== Oryza sativa Os10g0346600 Os10g0346600 protein ==

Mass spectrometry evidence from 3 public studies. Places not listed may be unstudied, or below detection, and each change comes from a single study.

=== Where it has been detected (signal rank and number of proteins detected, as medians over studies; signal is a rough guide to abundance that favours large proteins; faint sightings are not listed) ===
- seed | rank 1900 of 6000 (1 study)
- leaf | rank 3100 of 7700 (2 studies, 2000 to 4200)
- seedling | rank 2500 of 4200 (1 study)